Bos taurus TRMT1, TRMT1 protein [A6QP09]

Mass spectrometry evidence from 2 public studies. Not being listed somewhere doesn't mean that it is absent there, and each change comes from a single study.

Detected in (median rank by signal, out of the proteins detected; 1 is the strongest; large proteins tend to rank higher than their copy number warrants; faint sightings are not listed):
MDBK cells [rank 1100 of 3100 (1 study)]
MDBK cells (Bos taurus with Caprine alphaherpesvirus 1) [rank 1200 of 3100 (1 study)]
myoblasts [rank 3300 of 4800 (1 study)]

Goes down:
primary bovine myoblast lines derived from skeletal muscle and expanded in culture; conventional differentiation medium vs undifferentiated myoblasts in myoblast medium: 1.6x (n=2)